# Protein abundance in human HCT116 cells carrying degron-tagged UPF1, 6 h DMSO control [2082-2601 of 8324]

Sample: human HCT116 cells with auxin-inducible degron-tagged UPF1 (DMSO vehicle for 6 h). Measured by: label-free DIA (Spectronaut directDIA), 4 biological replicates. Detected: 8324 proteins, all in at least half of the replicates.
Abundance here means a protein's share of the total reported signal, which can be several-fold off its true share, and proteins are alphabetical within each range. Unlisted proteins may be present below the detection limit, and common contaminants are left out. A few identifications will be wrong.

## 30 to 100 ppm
Gene name	Description
A0A1W2PRB8	Cofactor required for Sp1 transcriptional activation subunit 6
AAMP	Angio-associated migratory cell protein
ABCC2	ATP-binding cassette sub-family C member 2
ABCF3	ATP-binding cassette sub-family F member 3
ABI1	Abl interactor 1
ABRACL	Costars family protein ABRACL
ACACA	Acetyl-CoA carboxylase 1
ACAT2	Acetyl-CoA acetyltransferase, cytosolic
ACSF3	Malonate--CoA ligase ACSF3, mitochondrial
ACTR10	Actin-related protein 10
ADD1	Alpha-adducin
ADK	Adenosine kinase
ADNP	Activity-dependent neuroprotector homeobox protein
AGFG1	Arf-GAP domain and FG repeat-containing protein 1
AIFM2	Ferroptosis suppressor protein 1
AKAP8	A-kinase anchor protein 8
AKAP8L	A-kinase anchor protein 8-like
AKR7A2	Aflatoxin B1 aldehyde reductase member 2
ALDH4A1	Delta-1-pyrroline-5-carboxylate dehydrogenase, mitochondrial
ANAPC7	Anaphase-promoting complex subunit 7
ANLN	Anillin
ANXA13	Annexin A13
AP2S1	AP-2 complex subunit sigma
AP3S1	AP-3 complex subunit sigma-1
APOE	Apolipoprotein E
APOL4	Apolipoprotein L4
APOO	MICOS complex subunit MIC26
APP	Amyloid-beta precursor protein
AQR	RNA helicase aquarius
ARF6	ADP-ribosylation factor 6
ARFGAP1	ADP-ribosylation factor GTPase-activating protein 1
ARFIP1	Arfaptin-1
ARHGAP1	Rho GTPase-activating protein 1
ARHGAP12	Rho GTPase-activating protein 12
ARHGAP29	Rho GTPase-activating protein 29
ARHGEF1	Rho guanine nucleotide exchange factor 1
ARID1B	AT-rich interactive domain-containing protein 1B
ARID2	AT-rich interactive domain-containing protein 2
ARIH1	E3 ubiquitin-protein ligase ARIH1
ARL3	ADP-ribosylation factor-like protein 3
ASAH1	Acid ceramidase
ASF1B	Histone chaperone ASF1B
ATP2B4	Plasma membrane calcium-transporting ATPase 4
ATP2C1	Calcium-transporting ATPase type 2C member 1
ATP6V1C1	V-type proton ATPase subunit C 1
ATP6V1E1	V-type proton ATPase subunit E 1
ATP6V1F	V-type proton ATPase subunit F
BCAM	Basal cell adhesion molecule
BCAT2	Branched-chain-amino-acid aminotransferase, mitochondrial
BCL2L1	Bcl-2-like protein 1
BLVRA	Biliverdin reductase A
BRK1	Protein BRICK1
C1orf52	UPF0690 protein C1orf52
C20orf27	
C7orf50	
C8orf33	UPF0488 protein C8orf33
C8orf82	UPF0598 protein C8orf82
CA2	Carbonic anhydrase 2
CAB39	Calcium-binding protein 39
CACNA2D2	Voltage-dependent calcium channel subunit alpha-2/delta-2
CALB2	Calretinin
CAMSAP1	Calmodulin-regulated spectrin-associated protein 1
CARM1	Histone-arginine methyltransferase CARM1
CCDC12	Coiled-coil domain-containing protein 12
CCDC134	Coiled-coil domain-containing protein 134
CCDC51	Mitochondrial potassium channel
CCNB1	G2/mitotic-specific cyclin-B1
CCND1	G1/S-specific cyclin-D1
CCNK	Cyclin-K
CD151	CD151 antigen
CD2AP	CD2-associated protein
CD320	CD320 antigen
CD47	Leukocyte surface antigen CD47
CDC123	Translation initiation factor eIF2 assembly protein
CDC40	Pre-mRNA-processing factor 17
CDCA8	Borealin
CDIPT	CDP-diacylglycerol--inositol 3-phosphatidyltransferase
CENPV	Centromere protein V
CEPT1	Choline/ethanolaminephosphotransferase 1
CFL2	Cofilin-2
CHAF1A	Chromatin assembly factor 1 subunit A
CHAMP1	Chromosome alignment-maintaining phosphoprotein 1
CHCHD4	Mitochondrial intermembrane space import and assembly protein 40
CHD2	Chromodomain-helicase-DNA-binding protein 2
CHMP1A	Charged multivesicular body protein 1a
CHRAC1	Chromatin accessibility complex protein 1
CLPB	Mitochondrial disaggregase
CMPK1	UMP-CMP kinase
CMSS1	Protein CMSS1
COA7	Cytochrome c oxidase assembly factor 7
COG6	Conserved oligomeric Golgi complex subunit 6
COPS7A	COP9 signalosome complex subunit 7a
CORO7-PAM16	Coronin
COX7A2L	Cytochrome c oxidase subunit 7A2-like, mitochondrial
CPSF2	Cleavage and polyadenylation specificity factor subunit 2
CPSF4	Cleavage and polyadenylation specificity factor subunit 4
CPT2	Carnitine O-palmitoyltransferase 2, mitochondrial
CRTAP	Cartilage-associated protein
CSNK2A2	Casein kinase II subunit alpha'
CSTF1	Cleavage stimulation factor subunit 1
CSTF3	Cleavage stimulation factor subunit 3
CTSC	Dipeptidyl peptidase 1
CTSL	Procathepsin L
CUL1	Cullin-1
CUL2	Cullin-2
CWC15	Spliceosome-associated protein CWC15 homolog
CYBA	Cytochrome b-245 light chain
DCAF1	DDB1- and CUL4-associated factor 1
DDB2	DNA damage-binding protein 2
DDX49	Probable ATP-dependent RNA helicase DDX49
DENR	Density-regulated protein
DFFA	DNA fragmentation factor subunit alpha
DHODH	Dihydroorotate dehydrogenase (quinone), mitochondrial
DHPS	Deoxyhypusine synthase
DHX16	Pre-mRNA-splicing factor ATP-dependent RNA helicase DHX16
DNAJB4	DnaJ homolog subfamily B member 4
DNAJB6	DnaJ homolog subfamily B member 6
DNAJC11	DnaJ homolog subfamily C member 11
DNAJC19	Mitochondrial import inner membrane translocase subunit TIM14
DNAJC2	DnaJ homolog subfamily C member 2
DNPH1	5-hydroxymethyl-dUMP N-hydrolase
DPP3	Dipeptidyl peptidase 3
DPP7	Dipeptidyl peptidase 2
DPY30	Protein dpy-30 homolog
DSCC1	Sister chromatid cohesion protein DCC1
DYNC1LI1	Cytoplasmic dynein 1 light intermediate chain 1
EARS2	Nondiscriminating glutamyl-tRNA synthetase EARS2, mitochondrial
ECPAS	Proteasome adapter and scaffold protein ECM29
EDC3	Enhancer of mRNA-decapping protein 3
EEF1A1P12	
EHD1	EH domain-containing protein 1
EHD2	EH domain-containing protein 2
EIF4A2	Eukaryotic initiation factor 4A-II
ELOVL1	Very long chain fatty acid elongase 1
ELOVL5	Very long chain fatty acid elongase 5
ELP3	Elongator complex protein 3
EMC6	ER membrane protein complex subunit 6
EML4	Echinoderm microtubule-associated protein-like 4
ENAH	Protein enabled homolog
ENDOG	Endonuclease G, mitochondrial
ENOPH1	Enolase-phosphatase E1
EPHB2	Ephrin type-B receptor 2
EPHX1	Epoxide hydrolase 1
EPPK1	Epiplakin
ERBIN	Erbin
ERCC2	General transcription and DNA repair factor IIH helicase subunit XPD
ERGIC1	Endoplasmic reticulum-Golgi intermediate compartment protein 1
ERMP1	Endoplasmic reticulum metallopeptidase 1
ESYT2	Extended synaptotagmin-2
EXOSC2	Exosome complex component RRP4
EXOSC4	Exosome complex component RRP41
EYA3	Protein phosphatase EYA3
FAF1	FAS-associated factor 1
FAHD1	Oxaloacetate tautomerase FAHD1, mitochondrial
FAHD2A	Oxaloacetate tautomerase FAHD2A, mitochondrial
FAM162A	Protein FAM162A
FAM241B	Protein FAM241B
FAM91A1	Protein FAM91A1
FECH	Ferrochelatase, mitochondrial
FKBP8	Peptidyl-prolyl cis-trans isomerase FKBP8
FNBP1	Formin-binding protein 1
FOXK1	Forkhead box protein K1
FOXK2	Forkhead box protein K2
FUCA2	Plasma alpha-L-fucosidase
GATAD2B	Transcriptional repressor p66-beta
GCLM	Glutamate--cysteine ligase regulatory subunit
GEMIN4	Gem-associated protein 4
GFER	FAD-linked sulfhydryl oxidase ALR
GIGYF2	GRB10-interacting GYF protein 2
GLRX	Glutaredoxin-1
GMFB	Glia maturation factor beta
GMPPB	Mannose-1-phosphate guanylyltransferase catalytic subunit beta
GNAI1	Guanine nucleotide-binding protein G(i) subunit alpha-1
GNG10	Guanine nucleotide-binding protein G(I)/G(S)/G(O) subunit gamma-10
GNS	N-acetylglucosamine-6-sulfatase
GOLGA2	Golgin subfamily A member 2
GOLPH3	Golgi phosphoprotein 3
GOLT1B	Vesicle transport protein GOT1B
GPAA1	GPI-anchor transamidase component GPAA1
GPC1	Glypican-1
GPKOW	G-patch domain and KOW motifs-containing protein
GRN	Progranulin
GSDMD	Gasdermin-D
GTF2B	Transcription initiation factor IIB
GTF3C1	General transcription factor 3C polypeptide 1
GTF3C5	General transcription factor 3C polypeptide 5
GTPBP10	GTP-binding protein 10
H2BP1	
HBS1L	HBS1-like protein
HECTD1	E3 ubiquitin-protein ligase HECTD1
HEXIM2	Protein HEXIM2
HGH1	Protein HGH1 homolog
HINT2	Adenosine 5'-monophosphoramidase HINT2
HLTF	Helicase-like transcription factor
HMGN4	High mobility group nucleosome-binding domain-containing protein 4
HNRNPUL2	Heterogeneous nuclear ribonucleoprotein U-like protein 2
HPF1	Histone PARylation factor 1
HSD17B11	Estradiol 17-beta-dehydrogenase 11
HTATIP2	Protein HTATIP2
HTATSF1	17S U2 SnRNP complex component HTATSF1
HUWE1	E3 ubiquitin-protein ligase HUWE1
ID1	DNA-binding protein inhibitor ID-1
IDH3G	Isocitrate dehydrogenase [NAD] subunit gamma, mitochondrial
IFITM2	Interferon-induced transmembrane protein 2
IGBP1	Immunoglobulin-binding protein 1
IGF2BP3	Insulin-like growth factor 2 mRNA-binding protein 3
IGFBP2	Insulin-like growth factor-binding protein 2
ILK	Scaffold protein ILK
ILVBL	2-hydroxyacyl-CoA lyase 2
INTS1	Integrator complex subunit 1
INTS13	Integrator complex subunit 13
IST1	IST1 homolog
ITGA5	Integrin alpha-5
ITGAV	Integrin alpha-V
JMJD6	Bifunctional arginine demethylase and lysyl-hydroxylase JMJD6
KIF2A	Kinesin-like protein KIF2A
KIF4A	Chromosome-associated kinesin KIF4A
KLC4	Kinesin light chain 4
KRI1	Protein KRI1 homolog
KRT8P3	
LACTB2	Endoribonuclease LACTB2
LAMP2	Lysosome-associated membrane glycoprotein 2
LANCL1	Glutathione S-transferase LANCL1
LAS1L	Ribosomal biogenesis protein LAS1L
LEMD3	Inner nuclear membrane protein Man1
LEO1	RNA polymerase-associated protein LEO1
LIG3	DNA ligase 3
LIMS1	LIM and senescent cell antigen-like-containing domain protein 1
LLGL2	LLGL scribble cell polarity complex component 2
LMAN2L	VIP36-like protein
LNPK	Endoplasmic reticulum junction formation protein lunapark
LRBA	Lipopolysaccharide-responsive and beige-like anchor protein
LRWD1	Leucine-rich repeat and WD repeat-containing protein 1
LSM14A	Protein LSM14 homolog A
LYN	Tyrosine-protein kinase Lyn
LYRM7	Complex III assembly factor LYRM7
MAK16	Protein MAK16 homolog
MALT1	Mucosa-associated lymphoid tissue lymphoma translocation protein 1
MAP1LC3B2	Microtubule-associated protein 1 light chain 3 beta 2
MAP2K1	Dual specificity mitogen-activated protein kinase kinase 1
MAP7	Ensconsin
MAPK3	Mitogen-activated protein kinase 3
MAPK9	Mitogen-activated protein kinase 9
MAPRE3	Microtubule-associated protein RP/EB family member 3
MBD2	Methyl-CpG-binding domain protein 2
MCAT	Malonyl-CoA-acyl carrier protein transacylase, mitochondrial
MDN1	Midasin
MELTF	Melanotransferrin
MEPCE	7SK snRNA methylphosphate capping enzyme
METTL3	N(6)-adenosine-methyltransferase catalytic subunit METTL3
MFAP1	Microfibrillar-associated protein 1
MGME1	Mitochondrial genome maintenance exonuclease 1
MIA3	Transport and Golgi organization protein 1 homolog
MINPP1	Multiple inositol polyphosphate phosphatase 1
MIPEP	Mitochondrial intermediate peptidase
MPHOSPH10	U3 small nucleolar ribonucleoprotein protein MPP10
MPHOSPH6	M-phase phosphoprotein 6
MPST	3-mercaptopyruvate sulfurtransferase
MRM1	rRNA methyltransferase 1, mitochondrial
MROH8	Protein MROH8
MRPL10	Large ribosomal subunit protein uL10m
MRPL20	Large ribosomal subunit protein bL20m
MRPL3	Large ribosomal subunit protein uL3m
MRPL46	Large ribosomal subunit protein mL46
MRPL48	Large ribosomal subunit protein mL48
MRPL55	Large ribosomal subunit protein mL55
MRPS21	Small ribosomal subunit protein bS21m
MRPS28	Small ribosomal subunit protein bS1m
MRPS30	Large ribosomal subunit protein mL65
MRPS33	Small ribosomal subunit protein mS33
MRPS6	Small ribosomal subunit protein bS6m
MSH2	DNA mismatch repair protein Msh2
MT-CO1	Cytochrome c oxidase subunit 1
MTX2	Metaxin-2
MXRA7	Matrix-remodeling-associated protein 7
MYADM	Myeloid-associated differentiation marker
MYH10	Myosin-10
NAE1	NEDD8-activating enzyme E1 regulatory subunit
NAF1	H/ACA ribonucleoprotein complex non-core subunit NAF1
NAPB	Beta-soluble NSF attachment protein
NAPG	Gamma-soluble NSF attachment protein
NCBP2	Nuclear cap-binding protein subunit 2
NCEH1	Neutral cholesterol ester hydrolase 1
NCLN	BOS complex subunit NCLN
NCS1	Neuronal calcium sensor 1
NCSTN	Nicastrin
NDRG3	Protein NDRG3
NDUFC2	NADH dehydrogenase [ubiquinone] 1 subunit C2
NDUFV3	NADH dehydrogenase [ubiquinone] flavoprotein 3, mitochondrial
NECAP1	Adaptin ear-binding coat-associated protein 1
NELFA	Negative elongation factor A
NFIC	Nuclear factor 1 C-type
NHLRC2	NHL repeat-containing protein 2
NIBAN2	Protein Niban 2
NKRF	NF-kappa-B-repressing factor
NLN	Neurolysin, mitochondrial
NOL10	Nucleolar protein 10
NOL11	Nucleolar protein 11
NOL9	Polynucleotide 5'-hydroxyl-kinase NOL9
NOM1	Nucleolar MIF4G domain-containing protein 1
NSUN5	28S rRNA (cytosine-C(5))-methyltransferase
NT5C2	Cytosolic purine 5'-nucleotidase
NT5DC1	5'-nucleotidase domain-containing protein 1
NT5DC2	5'-nucleotidase domain-containing protein 2
NUBP2	Cytosolic Fe-S cluster assembly factor NUBP2
NUCB2	Nucleobindin-2
NUP188	Nucleoporin NUP188
NUP37	Nucleoporin Nup37
NUP43	Nucleoporin Nup43
NXF1	Nuclear RNA export factor 1
OPA1	Dynamin-like GTPase OPA1, mitochondrial
OSBPL3	Oxysterol-binding protein-related protein 3
OXSR1	Serine/threonine-protein kinase OSR1
P4HA2	Prolyl 4-hydroxylase subunit alpha-2
PACSIN3	Protein kinase C and casein kinase substrate in neurons protein 3
PALLD	Palladin
PAWR	PRKC apoptosis WT1 regulator protein
PAXX	Protein PAXX
PCID2	PCI domain-containing protein 2
PDF	Peptide deformylase, mitochondrial
PDLIM5	PDZ and LIM domain protein 5
PDPR	Pyruvate dehydrogenase phosphatase regulatory subunit, mitochondrial
PDS5B	Sister chromatid cohesion protein PDS5 homolog B
PEPD	Xaa-Pro dipeptidase
PFAS	Phosphoribosylformylglycinamidine synthase
PFDN4	Prefoldin subunit 4
PGLS	6-phosphogluconolactonase
PGM1	Phosphoglucomutase-1
PGP	Glycerol-3-phosphate phosphatase
PHC2	Polyhomeotic-like protein 2
PHLDA2	Pleckstrin homology-like domain family A member 2
PICALM	Phosphatidylinositol-binding clathrin assembly protein
PIN1	Peptidyl-prolyl cis-trans isomerase NIMA-interacting 1
PIP4K2A	Phosphatidylinositol 5-phosphate 4-kinase type-2 alpha
PIP4K2C	Phosphatidylinositol 5-phosphate 4-kinase type-2 gamma
PIR	Pirin
PKN2	Serine/threonine-protein kinase N2
PLAA	Phospholipase A-2-activating protein
PLBD2	Putative phospholipase B-like 2
PLPP2	Phospholipid phosphatase 2
PLRG1	Pleiotropic regulator 1
PM20D2	Xaa-Arg dipeptidase
PNPO	Pyridoxine-5'-phosphate oxidase
POGZ	Pogo transposable element with ZNF domain
POLR1B	DNA-directed RNA polymerase I subunit RPA2
POLR1D	
POLR2H	DNA-directed RNA polymerases I, II, and III subunit RPABC3
POLR2L	DNA-directed RNA polymerases I, II, and III subunit RPABC5
POLRMT	DNA-directed RNA polymerase, mitochondrial
POM121C	Nuclear envelope pore membrane protein POM 121C
PPFIBP1	Liprin-beta-1
PPL	Periplakin
PRC1	Protein regulator of cytokinesis 1
PRIM1	DNA primase small subunit
PRIM2	DNA primase large subunit
PRKACB	cAMP-dependent protein kinase catalytic subunit beta
PRKAR2A	cAMP-dependent protein kinase type II-alpha regulatory subunit
PRPS2	Ribose-phosphate pyrophosphokinase 2
PRRC2A	Protein PRRC2A
PSMF1	Proteasome inhibitor PI31 subunit
PTEN	Phosphatidylinositol 3,4,5-trisphosphate 3-phosphatase and dual-specificity protein phosphatase PTEN
PTPN11	Tyrosine-protein phosphatase non-receptor type 11
PUM1	Pumilio homolog 1
PUM3	Pumilio homolog 3
PUS7	Pseudouridylate synthase 7 homolog
PVR	Poliovirus receptor
RAB11FIP1	Rab11 family-interacting protein 1
RAB12	Ras-related protein Rab-12
RACGAP1	Rac GTPase-activating protein 1
RAD50	DNA repair protein RAD50
RAE1	mRNA export factor RAE1
RALB	Ras-related protein Ral-B
RAP2A	Ras-related protein Rap-2a
RAP2B	Ras-related protein Rap-2b
RBBP5	Retinoblastoma-binding protein 5
RBM22	Pre-mRNA-splicing factor RBM22
RBM34	RNA-binding protein 34
RBM5	RNA-binding protein 5
RCE1	CAAX prenyl protease 2
RECQL	ATP-dependent DNA helicase Q1
RFC1	Replication factor C subunit 1
RNF114	E3 ubiquitin-protein ligase RNF114
RNF20	E3 ubiquitin-protein ligase BRE1A
RNMT	mRNA cap guanine-N(7) methyltransferase
RO60	RNA-binding protein RO60
ROMO1	Reactive oxygen species modulator 1
RPAP3	RNA polymerase II-associated protein 3
RPRD1A	Regulation of nuclear pre-mRNA domain-containing protein 1A
RPS19BP1	Active regulator of SIRT1
RRP15	RRP15-like protein
RRP7A	Ribosomal RNA-processing protein 7 homolog A
RSL24D1	Probable ribosome biogenesis protein RLP24
RSU1	Ras suppressor protein 1
RUFY1	RUN and FYVE domain-containing protein 1
SACM1L	Phosphatidylinositol-3-phosphatase SAC1
SCAF1	Splicing factor, arginine/serine-rich 19
SCAMP4	Secretory carrier-associated membrane protein 4
SCARB2	Lysosome membrane protein 2
SCRIB	
SCRN1	Secernin-1
SDHC	Succinate dehydrogenase cytochrome b560 subunit, mitochondrial
SEC24A	Protein transport protein Sec24A
SEC24B	Protein transport protein Sec24B
SEH1L	Nucleoporin SEH1
SELENOS	Selenoprotein S
SEPTIN11	Septin-11
SERPINB9	Serpin B9
SF3B4	Splicing factor 3B subunit 4
SH3KBP1	SH3 domain-containing kinase-binding protein 1
SHMT1	Serine hydroxymethyltransferase, cytosolic
SLC25A10	Mitochondrial dicarboxylate carrier
SLC25A12	Electrogenic aspartate/glutamate antiporter SLC25A12, mitochondrial
SLC2A1	Solute carrier family 2, facilitated glucose transporter member 1
SLC35B3	Adenosine 3'-phospho 5'-phosphosulfate transporter 2
SLC38A2	Sodium-coupled neutral amino acid symporter 2
SLC7A1	High affinity cationic amino acid transporter 1
SMARCA4	SWI/SNF-related matrix-associated actin-dependent regulator of chromatin subfamily A member 4
SMARCC1	SWI/SNF complex subunit SMARCC1
SMARCD2	SWI/SNF-related matrix-associated actin-dependent regulator of chromatin subfamily D member 2
SMC4	Structural maintenance of chromosomes protein 4
SMPD4	Sphingomyelin phosphodiesterase 4
SNX2	Sorting nexin-2
SNX6	Sorting nexin-6
SPATS2L	SPATS2-like protein
SREK1	Splicing regulatory glutamine/lysine-rich protein 1
SRP19	Signal recognition particle 19 kDa protein
ST14	Suppressor of tumorigenicity 14 protein
STRN3	Striatin-3
STX10	Syntaxin-10
STX18	Syntaxin-18
STXBP2	Syntaxin-binding protein 2
SUMO1	Small ubiquitin-related modifier 1
SUPT6H	Transcription elongation factor SPT6
SYAP1	Synapse-associated protein 1
TACC3	Transforming acidic coiled-coil-containing protein 3
TACSTD2	Tumor-associated calcium signal transducer 2
TAPBP	Tapasin
TATDN1	Deoxyribonuclease TATDN1
TBC1D15	TBC1 domain family member 15
TCAF1	TRPM8 channel-associated factor 1
TGM2	Protein-glutamine gamma-glutamyltransferase 2
THEM6	Protein THEM6
THUMPD1	THUMP domain-containing protein 1
THYN1	Thymocyte nuclear protein 1
TIMM23	Mitochondrial import inner membrane translocase subunit Tim23
TKFC	Triokinase/FMN cyclase
TMED1	Transmembrane emp24 domain-containing protein 1
TMEM126A	Transmembrane protein 126A
TMEM165	Putative divalent cation/proton antiporter TMEM165
TMEM258	Dolichyl-diphosphooligosaccharide--protein glycosyltransferase subunit TMEM258
TMEM30A	Cell cycle control protein 50A
TMEM70	Transmembrane protein 70, mitochondrial
TMUB1	Transmembrane and ubiquitin-like domain-containing protein 1
TMX2	Thioredoxin-related transmembrane protein 2
TNKS1BP1	182 kDa tankyrase-1-binding protein
TNPO2	Transportin-2
TNPO3	Transportin-3
TOE1	Target of EGR1 protein 1
TOR1AIP2	
TOX4	TOX high mobility group box family member 4
TPI1P1	
TPM2	Tropomyosin beta chain
TPP2	Tripeptidyl-peptidase 2
TRAPPC3	Trafficking protein particle complex subunit 3
TRIOBP	TRIO and F-actin-binding protein
TRIP10	Cdc42-interacting protein 4
TRIP12	E3 ubiquitin-protein ligase TRIP12
TRIP13	Pachytene checkpoint protein 2 homolog
TRIP6	Thyroid receptor-interacting protein 6
TRUB1	Pseudouridylate synthase TRUB1
TTC19	Tetratricopeptide repeat protein 19, mitochondrial
TTC4	Tetratricopeptide repeat protein 4
TTN	Titin
TUBG1	Tubulin gamma-1 chain
TUT7	Terminal uridylyltransferase 7
U3KQK5	Cytochrome c oxidase subunit 8
UBAP2	Ubiquitin-associated protein 2
UBE2G2	Ubiquitin-conjugating enzyme E2 G2
UBE2V1	Ubiquitin-conjugating enzyme E2 variant 1
UBLCP1	Ubiquitin-like domain-containing CTD phosphatase 1
UBR4	E3 ubiquitin-protein ligase UBR4
UBR5	E3 ubiquitin-protein ligase UBR5
UBXN1	UBX domain-containing protein 1
UCHL3	Ubiquitin carboxyl-terminal hydrolase isozyme L3
UNG	Uracil-DNA glycosylase
UQCC2	Ubiquinol-cytochrome c reductase complex assembly factor 2
UQCR10	Cytochrome b-c1 complex subunit 9
URB1	Nucleolar pre-ribosomal-associated protein 1
URB2	Unhealthy ribosome biogenesis protein 2 homolog
URM1	Ubiquitin-related modifier 1
USP11	Ubiquitin carboxyl-terminal hydrolase 11
UTP23	rRNA-processing protein UTP23 homolog
VASP	Vasodilator-stimulated phosphoprotein
VAV2	Guanine nucleotide exchange factor VAV2
VKORC1	Vitamin K epoxide reductase complex subunit 1
VPS28	Vacuolar protein sorting-associated protein 28 homolog
VPS29	Vacuolar protein sorting-associated protein 29
VWA8	von Willebrand factor A domain-containing protein 8
WAC	WW domain-containing adapter protein with coiled-coil
WASF2	Actin-binding protein WASF2
WDHD1	WD repeat and HMG-box DNA-binding protein 1
WDR75	WD repeat-containing protein 75
XAB2	Pre-mRNA-splicing factor SYF1
XPNPEP1	Xaa-Pro aminopeptidase 1
XRCC1	DNA repair protein XRCC1
XRCC4	DNA repair protein XRCC4
YAP1	Transcriptional coactivator YAP1
YIPF6	Protein YIPF6
YKT6	Synaptobrevin homolog YKT6
YLPM1	YLP motif-containing protein 1
YRDC	Threonylcarbamoyl-AMP synthase
YTHDC1	YTH domain-containing protein 1
YTHDF3	YTH domain-containing family protein 3
YY1	Transcriptional repressor protein YY1
ZC3HC1	Zinc finger C3HC-type protein 1
ZFP91-CNTF	HCG2042749, isoform CRA_d
ZNF428	Zinc finger protein 428
ZNF512	Zinc finger protein 512
ZNF593	Zinc finger protein 593
ZNRD2	Protein ZNRD2